**Hemoglobin subunit alpha-D (HBAD) in Gallus gallus [P02001]**

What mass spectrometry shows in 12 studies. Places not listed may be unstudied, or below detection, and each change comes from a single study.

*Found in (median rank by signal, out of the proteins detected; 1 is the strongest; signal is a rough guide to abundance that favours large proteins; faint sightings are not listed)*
* brain — no. 9 of 6300 (1 study)
* liver — no. 8 of 3300 (2 studies, 5 to 12)
* skeletal muscle — no. 7 of 1000 (1 study)
* upper beak epithelium — no. 27 of 1500 (1 study)
* breast muscle — no. 46 of 840 (2 studies, 17 to 76)
* egg tooth — no. 67 of 1400 (1 study)
* blood plasma — no. 42 of 410 (2 studies, 11 to 72)
* DT40 cells — no. 380 of 6100 (1 study)
* bursa of Fabricius (Gallus gallus with Reticuloendotheliosis virus) — no. 650 of 5600 (1 study)

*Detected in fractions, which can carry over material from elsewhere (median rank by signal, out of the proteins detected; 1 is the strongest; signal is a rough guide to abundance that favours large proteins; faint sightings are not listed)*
* pectoralis major muscle, sarcoplasmic reticulum — no. 160 of 1700 (1 study)

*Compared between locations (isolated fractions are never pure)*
* migrasomes (collagen) vs cell body — Gallus gallus embryo cells — 1.6-fold higher (n=3)